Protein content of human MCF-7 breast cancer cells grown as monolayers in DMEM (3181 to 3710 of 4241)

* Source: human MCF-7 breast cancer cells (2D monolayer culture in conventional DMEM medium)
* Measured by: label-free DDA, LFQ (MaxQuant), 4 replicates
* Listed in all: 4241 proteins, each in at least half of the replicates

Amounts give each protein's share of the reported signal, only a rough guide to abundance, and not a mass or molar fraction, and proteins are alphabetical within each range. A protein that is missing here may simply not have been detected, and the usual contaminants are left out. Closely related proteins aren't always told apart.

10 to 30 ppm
Symbol,Description
AAAS,Aladin
AAR2,Protein AAR2 homolog
AARS2,"Alanine--tRNA ligase, mitochondrial"
AARSD1,Alanyl-tRNA editing protein Aarsd1
ABCG2,Broad substrate specificity ATP-binding cassette transporter ABCG2
ABRAXAS2,BRISC complex subunit Abraxas 2
ACO1,Cytoplasmic aconitate hydratase
ACYP1,Acylphosphatase-1
ADAM10,Disintegrin and metalloproteinase domain-containing protein 10
ADD1,Alpha-adducin
ADPRS,ADP-ribosylhydrolase ARH3
AFG2A,ATPase family gene 2 protein homolog A
AGFG2,Arf-GAP domain and FG repeat-containing protein 2
AGL,Glycogen debranching enzyme
AGO2,Protein argonaute-2
AGR2,Anterior gradient protein 2 homolog
AHCTF1,Protein ELYS
ALG10B/ALG10,"Dol-P-Glc:Glc(2)Man(9)GlcNAc(2)-PP-Dol alpha-1,2-glucosyltransferase"
ALG6,"Dolichyl pyrophosphate Man9GlcNAc2 alpha-1,3-glucosyltransferase"
ALG8,"Dolichyl pyrophosphate Glc1Man9GlcNAc2 alpha-1,3-glucosyltransferase"
ALKBH4,Alpha-ketoglutarate-dependent dioxygenase alkB homolog 4
ALKBH5,RNA demethylase ALKBH5
ANKFY1,Rabankyrin-5
ANKLE2,Ankyrin repeat and LEM domain-containing protein 2
ANKRD28,Serine/threonine-protein phosphatase 6 regulatory ankyrin repeat subunit A
ANKS1A,Ankyrin repeat and SAM domain-containing protein 1A
AP4M1,AP-4 complex subunit mu-1
ARHGAP8,Rho GTPase-activating protein 8
ARHGEF7,Rho guanine nucleotide exchange factor 7
ARID2,AT-rich interactive domain-containing protein 2
ARMCX3,Armadillo repeat-containing X-linked protein 3
ARMH3,Armadillo-like helical domain-containing protein 3
ASF1B,Histone chaperone ASF1B
ASNS,Asparagine synthetase [glutamine-hydrolyzing]
ATE1,Arginyl-tRNA--protein transferase 1
ATG4B,Cysteine protease ATG4B
ATG5,Autophagy protein 5
ATP2B4,Plasma membrane calcium-transporting ATPase 4
ATP2C1,Calcium-transporting ATPase type 2C member 1
ATP6AP2,Renin receptor
ATP6V1D,V-type proton ATPase subunit D
AVL9,Late secretory pathway protein AVL9 homolog
B4GAT1,"Beta-1,4-glucuronyltransferase 1"
BCKDK,Branched-chain alpha-ketoacid dehydrogenase kinase
BCL2,Apoptosis regulator Bcl-2
BCL2L1,Bcl-2-like protein 1
BCL9L,B-cell CLL/lymphoma 9-like protein
BIRC6,Dual E2 ubiquitin-conjugating enzyme/E3 ubiquitin-protein ligase BIRC6
BNIP1,Vesicle transport protein SEC20
BPNT2,"Golgi-resident adenosine 3',5'-bisphosphate 3'-phosphatase"
BRD2,Bromodomain-containing protein 2
BUD23,18S rRNA (guanine-N(7))-methyltransferase
C17orf75,Protein Njmu-R1
C5orf22,UPF0489 protein C5orf22
CAB39L,Calcium-binding protein 39-like
CAMLG,Guided entry of tail-anchored proteins factor CAMLG
CASK,Peripheral plasma membrane protein CASK
CBR4,3-oxoacyl-[acyl-carrier-protein] reductase
CCDC51,Mitochondrial potassium channel
CCDC9,Coiled-coil domain-containing protein 9
CCNK,Cyclin-K
CCNT1,Cyclin-T1
CCNY,Cyclin-Y
CDC16,Cell division cycle protein 16 homolog
CDC23,Cell division cycle protein 23 homolog
CDC42EP4,Cdc42 effector protein 4
CDK5RAP3,CDK5 regulatory subunit-associated protein 3
CDKN2AIPNL,CDKN2AIP N-terminal-like protein
CDS2,Phosphatidate cytidylyltransferase 2
CDYL2,Chromodomain Y-like protein 2
CERT1,Ceramide transfer protein
CGN,Cingulin
CHCHD4,Mitochondrial intermembrane space import and assembly protein 40
CHD1L,Chromodomain-helicase-DNA-binding protein 1-like
CHMP2A,Charged multivesicular body protein 2a
CHMP6,Charged multivesicular body protein 6
CLCC1,Chloride channel CLIC-like protein 1
CLN3,Battenin
CLN6,Ceroid-lipofuscinosis neuronal protein 6
CNNM3,Metal transporter CNNM3
CNOT11,CCR4-NOT transcription complex subunit 11
CNOT7,CCR4-NOT transcription complex subunit 7
CNOT9,CCR4-NOT transcription complex subunit 9
COA7,Cytochrome c oxidase assembly factor 7
COMMD10,COMM domain-containing protein 10
COPS7B,COP9 signalosome complex subunit 7b
COQ7,"NADPH-dependent 3-demethoxyubiquinone 3-hydroxylase, mitochondrial"
COX15,Heme A synthase COX15
CPOX,"Oxygen-dependent coproporphyrinogen-III oxidase, mitochondrial"
CRADD,Death domain-containing protein CRADD
CRBN,Protein cereblon
CREB1,Cyclic AMP-responsive element-binding protein 1
CRTC2,CREB-regulated transcription coactivator 2
CTR9,RNA polymerase-associated protein CTR9 homolog
CTSL,Procathepsin L
CYP1B1,Cytochrome P450 1B1
DAXX,Death domain-associated protein 6
DBT,"Lipoamide acyltransferase component of branched-chain alpha-keto acid dehydrogenase complex, mitochondrial"
Dcaf1,DDB1- and CUL4-associated factor 1
DCP1A,mRNA-decapping enzyme 1A
DCTN6,Dynactin subunit 6
DDX47,Probable ATP-dependent RNA helicase DDX47
DDX51,ATP-dependent RNA helicase DDX51
DDX54,ATP-dependent RNA helicase DDX54
DDX56,Probable ATP-dependent RNA helicase DDX56
DDX59,Probable ATP-dependent RNA helicase DDX59
DERA,Deoxyribose-phosphate aldolase
DHRS13,Dehydrogenase/reductase SDR family member 13
DHRS2,"Dehydrogenase/reductase SDR family member 2, mitochondrial"
DHRS4/DHRS4L2,Dehydrogenase/reductase SDR family member 4
DICER1,Endoribonuclease Dicer
DLGAP4,Disks large-associated protein 4
DMAP1,DNA methyltransferase 1-associated protein 1
DNAJC1,DnaJ homolog subfamily C member 1
DNAJC10,DnaJ homolog subfamily C member 10
DNAJC11,DnaJ homolog subfamily C member 11
DNMT3A,DNA (cytosine-5)-methyltransferase 3A
DNTTIP1,Deoxynucleotidyltransferase terminal-interacting protein 1
DOHH,Deoxyhypusine hydroxylase
DPAGT1,UDP-N-acetylglucosamine--dolichyl-phosphate N-acetylglucosaminephosphotransferase
DPCD,Protein DPCD
DPF2,Zinc finger protein ubi-d4
DPP9,Dipeptidyl peptidase 9
DTWD1,tRNA-uridine aminocarboxypropyltransferase 1
DTWD2,tRNA-uridine aminocarboxypropyltransferase 2
ECSIT,"Evolutionarily conserved signaling intermediate in Toll pathway, mitochondrial"
EFEMP1,EGF-containing fibulin-like extracellular matrix protein 1
EFHD2,EF-hand domain-containing protein D2
EHMT1,Histone-lysine N-methyltransferase EHMT1
EHMT2,Histone-lysine N-methyltransferase EHMT2
EIF2D,Eukaryotic translation initiation factor 2D
EIF4E2,Eukaryotic translation initiation factor 4E type 2
EIPR1,EARP and GARP complex-interacting protein 1
ELF1,ETS-related transcription factor Elf-1
ELOA,Elongin-A
ELP3,Elongator complex protein 3
EML3,Echinoderm microtubule-associated protein-like 3
EPN1,Epsin-1
EPN2,Epsin-2
EPS15,Epidermal growth factor receptor substrate 15
ERAP1,Endoplasmic reticulum aminopeptidase 1
ERLEC1,Endoplasmic reticulum lectin 1
ESF1,ESF1 homolog
ESR1,Estrogen receptor
ESRP2,Epithelial splicing regulatory protein 2
ETHE1,"Persulfide dioxygenase ETHE1, mitochondrial"
EXOC6,Exocyst complex component 6
FARS2,"Phenylalanine--tRNA ligase, mitochondrial"
FASTKD2,"FAST kinase domain-containing protein 2, mitochondrial"
FBXW9,F-box/WD repeat-containing protein 9
FERMT2,Fermitin family homolog 2
FHOD1,FH1/FH2 domain-containing protein 1
FUCA2,Plasma alpha-L-fucosidase
GABPA,GA-binding protein alpha chain
GALK2,N-acetylgalactosamine kinase
GALNS,N-acetylgalactosamine-6-sulfatase
GAN,Gigaxonin
GINS2,DNA replication complex GINS protein PSF2
GINS4,DNA replication complex GINS protein SLD5
GNB1L,Guanine nucleotide-binding protein subunit beta-like protein 1
GNL2,Nucleolar GTP-binding protein 2
GNL3L,Guanine nucleotide-binding protein-like 3-like protein
GOPC,Golgi-associated PDZ and coiled-coil motif-containing protein
GOSR1,Golgi SNAP receptor complex member 1
GPALPP1,GPALPP motifs-containing protein 1
GPKOW,G-patch domain and KOW motifs-containing protein
GPR107,Protein GPR107
GTF2B,Transcription initiation factor IIB
GTF2E1,General transcription factor IIE subunit 1
GTF3C6,General transcription factor 3C polypeptide 6
Gtpbp1,GTP-binding protein 1
GTPBP10,GTP-binding protein 10
HDDC2,5'-deoxynucleotidase HDDC2
HIGD1A,"HIG1 domain family member 1A, mitochondrial"
HINT3,Adenosine 5'-monophosphoramidase HINT3
HK2,Hexokinase-2
HLA-C,"HLA class I histocompatibility antigen, C alpha chain"
HMCES,Abasic site processing protein HMCES
HOOK1,Protein Hook homolog 1
HOOK2,Protein Hook homolog 2
HPDL,4-hydroxyphenylpyruvate dioxygenase-like protein
HPF1,Histone PARylation factor 1
HS2ST1,Heparan sulfate 2-O-sulfotransferase 1
HSD17B7,3-keto-steroid reductase/17-beta-hydroxysteroid dehydrogenase 7
HSPA2,Heat shock-related 70 kDa protein 2
HTRA2,"Serine protease HTRA2, mitochondrial"
HTT,Huntingtin
IKBIP,Inhibitor of nuclear factor kappa-B kinase-interacting protein
IMP3,U3 small nucleolar ribonucleoprotein protein IMP3
IMP4,U3 small nucleolar ribonucleoprotein protein IMP4
INTS13,Integrator complex subunit 13
IRGQ,Immunity-related GTPase family Q protein
ISG15,Ubiquitin-like protein ISG15
ITGA3,Integrin alpha-3
JMJD6,Bifunctional arginine demethylase and lysyl-hydroxylase JMJD6
KAT7,Histone acetyltransferase KAT7
KCMF1,E3 ubiquitin-protein ligase KCMF1
Keap1,Kelch-like ECH-associated protein 1
KIAA2013,Uncharacterized protein KIAA2013
KLC4,Kinesin light chain 4
KRAS,GTPase KRas
LACTB,"Serine beta-lactamase-like protein LACTB, mitochondrial"
LAGE3,EKC/KEOPS complex subunit LAGE3
LARS2,"Leucine--tRNA ligase, mitochondrial"
LBR,Delta(14)-sterol reductase LBR
LCLAT1,Lysocardiolipin acyltransferase 1
LLGL1,Lethal(2) giant larvae protein homolog 1
LMCD1,LIM and cysteine-rich domains protein 1
LNPK,Endoplasmic reticulum junction formation protein lunapark
LRRC40,Leucine-rich repeat-containing protein 40
LRWD1,Leucine-rich repeat and WD repeat-containing protein 1
LTBP1,Latent-transforming growth factor beta-binding protein 1
MAD1L1,Mitotic spindle assembly checkpoint protein MAD1
MAIP1,"m-AAA protease-interacting protein 1, mitochondrial"
MAK16,Protein MAK16 homolog
MAN1A2,"Mannosyl-oligosaccharide 1,2-alpha-mannosidase IB"
MAP1S,Microtubule-associated protein 1S
MAP2K6,Dual specificity mitogen-activated protein kinase kinase 6
MAP7,Ensconsin
Mapk9,Mitogen-activated protein kinase 9
MARK3,MAP/microtubule affinity-regulating kinase 3
MBD1,Methyl-CpG-binding domain protein 1
MBLAC2,Acyl-coenzyme A thioesterase MBLAC2
MCAT,"Malonyl-CoA-acyl carrier protein transacylase, mitochondrial"
MCRIP1,Mapk-regulated corepressor-interacting protein 1
MED27,Mediator of RNA polymerase II transcription subunit 27
METTL14,N(6)-adenosine-methyltransferase non-catalytic subunit METTL14
METTL26,Methyltransferase-like 26
MFN2,Mitofusin-2
MGME1,Mitochondrial genome maintenance exonuclease 1
MIA3,Transport and Golgi organization protein 1 homolog
MICU1,"Calcium uptake protein 1, mitochondrial"
MICU2,"Calcium uptake protein 2, mitochondrial"
MINPP1,Multiple inositol polyphosphate phosphatase 1
MLH1,DNA mismatch repair protein Mlh1
MMTAG2,Multiple myeloma tumor-associated protein 2
MOCS2,Molybdopterin synthase catalytic subunit
MON2,Protein MON2 homolog
MPHOSPH6,M-phase phosphoprotein 6
MPRIP,Myosin phosphatase Rho-interacting protein
MRPL20,Large ribosomal subunit protein bL20m
MRPL27,Large ribosomal subunit protein bL27m
MRPL34,Large ribosomal subunit protein bL34m
MRPS14,Small ribosomal subunit protein uS14m
MRPS18C,Small ribosomal subunit protein bS18m
MRTFB,Myocardin-related transcription factor B
MSH3,DNA mismatch repair protein Msh3
MTA3,Metastasis-associated protein MTA3
MTHFD1L,"Monofunctional C1-tetrahydrofolate synthase, mitochondrial"
MTIF2,"Translation initiation factor IF-2, mitochondrial"
MTIF3,"Translation initiation factor IF-3, mitochondrial"
MTMR14,"Phosphatidylinositol-3,5-bisphosphate 3-phosphatase MTMR14"
MTOR,Serine/threonine-protein kinase mTOR
MTPAP,"Poly(A) RNA polymerase, mitochondrial"
MVB12A,Multivesicular body subunit 12A
MYD88,Myeloid differentiation primary response protein MyD88
MYO5A,Unconventional myosin-Va
NAA25,"N-alpha-acetyltransferase 25, NatB auxiliary subunit"
NAE1,NEDD8-activating enzyme E1 regulatory subunit
NAGA,Alpha-N-acetylgalactosaminidase
NARS2,Asparaginyl-tRNA synthetase
NBN,Nibrin
NCAPH,Condensin complex subunit 2
NCBP3,Nuclear cap-binding protein subunit 3
NCOA3,Nuclear receptor coactivator 3
NDUFAF4,NADH dehydrogenase [ubiquinone] 1 alpha subcomplex assembly factor 4
NECAP1,Adaptin ear-binding coat-associated protein 1
NECTIN4,Nectin-4
NFATC2IP,NFATC2-interacting protein
NFU1,"NFU1 iron-sulfur cluster scaffold homolog, mitochondrial"
NFYC,Nuclear transcription factor Y subunit gamma
NHSL3,NHS-like protein 3
Nipbl,Nipped-B-like protein
NLE1,Notchless protein homolog 1
NOB1,RNA-binding protein NOB1
NOL10,Nucleolar protein 10
NR3C1,Glucocorticoid receptor
NRM,Nurim
NT5C2,Cytosolic purine 5'-nucleotidase
NT5DC2,5'-nucleotidase domain-containing protein 2
NUB1,NEDD8 ultimate buster 1
NUDCD3,NudC domain-containing protein 3
NUDT19,Acyl-coenzyme A diphosphatase NUDT19
NUMB,Protein numb homolog
NUP188,Nucleoporin NUP188
NVL,Nuclear valosin-containing protein-like
OCRL,Inositol polyphosphate 5-phosphatase OCRL
OGA,Protein O-GlcNAcase
ORC2,Origin recognition complex subunit 2
ORC3,Origin recognition complex subunit 3
ORC4,Origin recognition complex subunit 4
ORC5,Origin recognition complex subunit 5
OSGEP,tRNA N6-adenosine threonylcarbamoyltransferase
OTULIN,Ubiquitin thioesterase otulin
OXR1,Oxidation resistance protein 1
OXSM,"3-oxoacyl-[acyl-carrier-protein] synthase, mitochondrial"
PAAF1,Proteasomal ATPase-associated factor 1
PACSIN1,Protein kinase C and casein kinase substrate in neurons protein 1
PAK1IP1,p21-activated protein kinase-interacting protein 1
PALLD,Palladin
PAM16,Mitochondrial import inner membrane translocase subunit TIM16
PANK4,4'-phosphopantetheine phosphatase
PARVA,Alpha-parvin
PAXBP1,PAX3- and PAX7-binding protein 1
PAXX,Protein PAXX
PBK,Lymphokine-activated killer T-cell-originated protein kinase
PBXIP1,Pre-B-cell leukemia transcription factor-interacting protein 1
PCLAF,PCNA-associated factor
PCM1,Pericentriolar material 1 protein
PDHX,"Pyruvate dehydrogenase protein X component, mitochondrial"
PDIA5,Protein disulfide-isomerase A5
PDPR,"Pyruvate dehydrogenase phosphatase regulatory subunit, mitochondrial"
PEX14,Peroxisomal membrane protein PEX14
PEX3,Peroxisomal biogenesis factor 3
PGM5,Phosphoglucomutase-like protein 5
PHF14,PHD finger protein 14
PIEZO1,Piezo-type mechanosensitive ion channel component 1
PIK3R2,Phosphatidylinositol 3-kinase regulatory subunit beta
PIP4K2A,Phosphatidylinositol 5-phosphate 4-kinase type-2 alpha
PIP5K1A,Phosphatidylinositol 4-phosphate 5-kinase type-1 alpha
PKP2,Plakophilin-2
PML,Protein PML
PNKP,Bifunctional polynucleotide phosphatase/kinase
PNO1,RNA-binding protein PNO1
PODXL,Podocalyxin
POGLUT3,Protein O-glucosyltransferase 3
POLDIP3,Polymerase delta-interacting protein 3
POLR1E,DNA-directed RNA polymerase I subunit RPA49
POLR2G,DNA-directed RNA polymerase II subunit RPB7
POLR3A,DNA-directed RNA polymerase III subunit RPC1
POLR3C,DNA-directed RNA polymerase III subunit RPC3
POLR3D,DNA-directed RNA polymerase III subunit RPC4
POM121C/POM121,Nuclear envelope pore membrane protein POM 121C
POP7,Ribonuclease P protein subunit p20
POU2F1,"POU domain, class 2, transcription factor 1"
PPHLN1,Periphilin-1
PPIG,Peptidyl-prolyl cis-trans isomerase G
PPIL2,RING-type E3 ubiquitin-protein ligase PPIL2
PPP1R10,Serine/threonine-protein phosphatase 1 regulatory subunit 10
PPP4R1,Serine/threonine-protein phosphatase 4 regulatory subunit 1
PRC1,Protein regulator of cytokinesis 1
PRCP,Lysosomal Pro-X carboxypeptidase
PRIM2,DNA primase large subunit
PRKCZ,Protein kinase C zeta type
PRPF39,Pre-mRNA-processing factor 39
PSEN1,Presenilin-1
PSMG4,Proteasome assembly chaperone 4
PTGR3,Prostaglandin reductase 3
PTPN2,Tyrosine-protein phosphatase non-receptor type 2
PUDP,Pseudouridine-5'-phosphatase
QSOX2,Sulfhydryl oxidase 2
QTRT1,Queuine tRNA-ribosyltransferase catalytic subunit 1
QTRT2,Queuine tRNA-ribosyltransferase accessory subunit 2
RAB24,Ras-related protein Rab-24
RAB34,Ras-related protein Rab-34
RAB3GAP1,Rab3 GTPase-activating protein catalytic subunit
RAB3GAP2,Rab3 GTPase-activating protein non-catalytic subunit
RABAC1,Prenylated Rab acceptor protein 1
RABGEF1,Rab5 GDP/GTP exchange factor
RABGGTB,Geranylgeranyl transferase type-2 subunit beta
RAPH1,Ras-associated and pleckstrin homology domains-containing protein 1
RBBP6,E3 ubiquitin-protein ligase RBBP6
RBKS,Ribokinase
RBM15,RNA-binding protein 15
RBM26,RNA-binding protein 26
RBM33,RNA-binding protein 33
RCC1L,RCC1-like G exchanging factor-like protein
RCL1,RNA 3'-terminal phosphate cyclase-like protein
REEP3,Receptor expression-enhancing protein 3
RELCH,RAB11-binding protein RELCH
REPIN1,DNA-binding protein REPIN1
RHOT1,Mitochondrial Rho GTPase 1
RIC8A,Chaperone Ric-8A
RNF113A,E3 ubiquitin-protein ligase RNF113A
RNF139,E3 ubiquitin-protein ligase RNF139
RNF2,E3 ubiquitin-protein ligase RING2
RNF214,RING finger protein 214
RNGTT,mRNA-capping enzyme
ROCK1,Rho-associated protein kinase 1
RPS19BP1,Active regulator of SIRT1
RPS6KA5,Ribosomal protein S6 kinase alpha-5
RRAGC/RRAGD,Ras-related GTP-binding protein C
RRAS,Ras-related protein R-Ras
RRP7A,Ribosomal RNA-processing protein 7 homolog A
RTCA,RNA 3'-terminal phosphate cyclase
RTF1,RNA polymerase-associated protein RTF1 homolog
RWDD1,RWD domain-containing protein 1
SCAF8,SR-related and CTD-associated factor 8
SDF2,Stromal cell-derived factor 2
SENP3,Sentrin-specific protease 3
SEPHS2,"Selenide, water dikinase 2"
SEZ6L2,Seizure 6-like protein 2
SFSWAP,"Splicing factor, suppressor of white-apricot homolog"
SFXN2,Sideroflexin-2
SH3GLB1,Endophilin-B1
SHOC2,Leucine-rich repeat protein SHOC-2
SLC12A7,Solute carrier family 12 member 7
SLC30A7,Zinc transporter 7
SLC35F6,Solute carrier family 35 member F6
SLC37A4,Glucose-6-phosphate exchanger SLC37A4
SLC39A11,Zinc transporter ZIP11
SLC39A6,Zinc transporter ZIP6
SLC4A2,Anion exchange protein 2
SLX9,Ribosome biogenesis protein SLX9 homolog
SMAP2,Stromal membrane-associated protein 2
SMARCA2,SWI/SNF-related matrix-associated actin-dependent regulator of chromatin subfamily A member 2
SMIM20,Small integral membrane protein 20
Snapin,SNARE-associated protein Snapin
SNF8,Vacuolar-sorting protein SNF8
SNTB2,Beta-2-syntrophin
SPAG9,C-Jun-amino-terminal kinase-interacting protein 4
SPC25,Kinetochore protein Spc25
SPOUT1,28S rRNA (uridine-N(3))-methyltransferase
SREK1,Splicing regulatory glutamine/lysine-rich protein 1
SRFBP1,Serum response factor-binding protein 1
SRPRA,Signal recognition particle receptor subunit alpha
SRXN1,Sulfiredoxin-1
SSNA1,Microtubule nucleation factor SSNA1
ST14,Suppressor of tumorigenicity 14 protein
STAG1,Cohesin subunit SA-1
STK24,Serine/threonine-protein kinase 24
STK3,Serine/threonine-protein kinase 3
STRBP,Spermatid perinuclear RNA-binding protein
STRN4,Striatin-4
STX18,Syntaxin-18
STXBP1,Syntaxin-binding protein 1
SUDS3,Sin3 histone deacetylase corepressor complex component SDS3
SUPT4H1,Transcription elongation factor SPT4
SUPV3L1,"ATP-dependent RNA helicase SUPV3L1, mitochondrial"
SURF1,Surfeit locus protein 1
SUSD2,Sushi domain-containing protein 2
SYK,Tyrosine-protein kinase SYK
SYNE2,Nesprin-2
SYVN1,E3 ubiquitin-protein ligase synoviolin
TACC1,Transforming acidic coiled-coil-containing protein 1
TAF6,Transcription initiation factor TFIID subunit 6
TAF7,Transcription initiation factor TFIID subunit 7
TAOK1,Serine/threonine-protein kinase TAO1
TAP1,Antigen peptide transporter 1
TAP2,Antigen peptide transporter 2
TBC1D10A,TBC1 domain family member 10A
TBC1D10B,TBC1 domain family member 10B
TBC1D17,TBC1 domain family member 17
TBC1D5,TBC1 domain family member 5
TBCE,Tubulin-specific chaperone E
TBX2,T-box transcription factor TBX2
TFAP2A/TFAP2E/TFAP2B,Transcription factor AP-2-alpha
TFIP11,Tuftelin-interacting protein 11
THG1L,Probable tRNA(His) guanylyltransferase
THUMPD3,tRNA (guanine(6)-N(2))-methyltransferase THUMP3
TIA1,Cytotoxic granule associated RNA binding protein TIA1
TIMM22,Mitochondrial import inner membrane translocase subunit Tim22
TLK2,Serine/threonine-protein kinase tousled-like 2
TMEM161A,Transmembrane protein 161A
TMEM245,Transmembrane protein 245
TMEM30A,Cell cycle control protein 50A
TMUB1,Transmembrane and ubiquitin-like domain-containing protein 1
TOM1,Target of Myb1 membrane trafficking protein
TOX4,TOX high mobility group box family member 4
TPRKB,EKC/KEOPS complex subunit TPRKB
TRADD,Tumor necrosis factor receptor type 1-associated DEATH domain protein
TRAF2,TNF receptor-associated factor 2
TRAFD1,TRAF-type zinc finger domain-containing protein 1
TRAPPC10,Trafficking protein particle complex subunit 10
TRAPPC5,Trafficking protein particle complex subunit 5
TRAPPC6B,Trafficking protein particle complex subunit 6B
TRAPPC9,Trafficking protein particle complex subunit 9
TRIM26,Tripartite motif-containing protein 26
TRIM56,E3 ubiquitin-protein ligase TRIM56
TRIP12,E3 ubiquitin-protein ligase TRIP12
TRMT5,tRNA (guanine(37)-N(1))-methyltransferase
TRMT6,tRNA (adenine(58)-N(1))-methyltransferase non-catalytic subunit TRM6
TRPS1,Zinc finger transcription factor Trps1
TRUB1,Pseudouridylate synthase TRUB1
TSPAN15,Tetraspanin-15
TSSC4,U5 small nuclear ribonucleoprotein TSSC4
TTC19,"Tetratricopeptide repeat protein 19, mitochondrial"
TUBGCP3,Gamma-tubulin complex component 3
TXNIP,Thioredoxin-interacting protein
UBA3,NEDD8-activating enzyme E1 catalytic subunit
UBE3A,Ubiquitin-protein ligase E3A
UBR5,E3 ubiquitin-protein ligase UBR5
UBXN6,UBX domain-containing protein 6
UCK2,Uridine-cytidine kinase 2
UFL1,E3 UFM1-protein ligase 1
UHRF1,E3 ubiquitin-protein ligase UHRF1
UNC119B,Protein unc-119 homolog B
URB1,Nucleolar pre-ribosomal-associated protein 1
USP32,Ubiquitin carboxyl-terminal hydrolase 32
UTP11,Probable U3 small nucleolar RNA-associated protein 11
UTP18,U3 small nucleolar RNA-associated protein 18 homolog
UTP6,U3 small nucleolar RNA-associated protein 6 homolog
VAMP7,Vesicle-associated membrane protein 7
VPS33A,Vacuolar protein sorting-associated protein 33A
VPS36,Vacuolar protein-sorting-associated protein 36
VPS52,Vacuolar protein sorting-associated protein 52 homolog
VWA8,von Willebrand factor A domain-containing protein 8
WAC,WW domain-containing adapter protein with coiled-coil
WARS2,"Tryptophan--tRNA ligase, mitochondrial"
WASL,Actin nucleation-promoting factor WASL
WDR11,WD repeat-containing protein 11
WDR26,WD repeat-containing protein 26
WDR33,pre-mRNA 3' end processing protein WDR33
WDR4,tRNA (guanine-N(7)-)-methyltransferase non-catalytic subunit WDR4
WDR44,WD repeat-containing protein 44
WDR70,WD repeat-containing protein 70
WIPF2,WAS/WASL-interacting protein family member 2
WIPI2,WD repeat domain phosphoinositide-interacting protein 2
WNK1,Serine/threonine-protein kinase WNK1
XIAP,E3 ubiquitin-protein ligase XIAP
XPC,DNA repair protein complementing XP-C cells
XPNPEP3,Xaa-Pro aminopeptidase 3
XRCC4,DNA repair protein XRCC4
XXYLT1,Xyloside xylosyltransferase 1
YAP1,Transcriptional coactivator YAP1
YEATS4,YEATS domain-containing protein 4
YTHDF1,YTH domain-containing family protein 1
ZBTB7A,Zinc finger and BTB domain-containing protein 7A
ZC3H11A,Zinc finger CCCH domain-containing protein 11A
ZC3HC1,Zinc finger C3HC-type protein 1
ZKSCAN1,Zinc finger protein with KRAB and SCAN domains 1
ZMIZ1/ZMIZ2,Zinc finger MIZ domain-containing protein 1
ZMYM2,Zinc finger MYM-type protein 2
ZMYND11,Zinc finger MYND domain-containing protein 11
ZNF185,Zinc finger protein 185
ZNF687,Zinc finger protein 687
ZNF787,Zinc finger protein 787
ZNRF2,E3 ubiquitin-protein ligase ZNRF2
ZPR1,Zinc finger protein ZPR1
ZYX,Zyxin